== Steroid hormones in the adrenal glands of pregnant Sprague-Dawley rats on a control diet ==

Adrenal glands were taken from pregnant Sprague-Dawley rats fed a control diet and extracted for a targeted panel of steroid hormones measured by UPLC-MS/MS. The study asks whether poor zinc status or exposure to the plasticizer DEHP during pregnancy disturbs maternal glucocorticoid production. In rats the main glucocorticoid is corticosterone rather than cortisol, because the adrenal cortex makes little 17-hydroxylase.

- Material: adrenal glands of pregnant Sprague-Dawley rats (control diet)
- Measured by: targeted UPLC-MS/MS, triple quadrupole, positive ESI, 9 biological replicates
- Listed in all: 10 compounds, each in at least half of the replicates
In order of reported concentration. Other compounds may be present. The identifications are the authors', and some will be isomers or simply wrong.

rank	molecule
1	Corticosterone or 11-Deoxycorticosterone
2	Progesterone
3	11-Deoxycorticosterone
4	Pregnenolone
5	Aldosterone
6	17-Hydroxypregnenolone
7	Dehydroepiandrosterone
8	Estrone
9	Estradiol
10	Testosterone

Corticosterone and progesterone dominate, as expected for a rodent adrenal during pregnancy, with aldosterone well below them and sex steroids in trace amounts. The top entry was reported jointly as corticosterone or 11-deoxycorticosterone. Only a fixed set of steroids was measured, so the ranking covers that panel alone.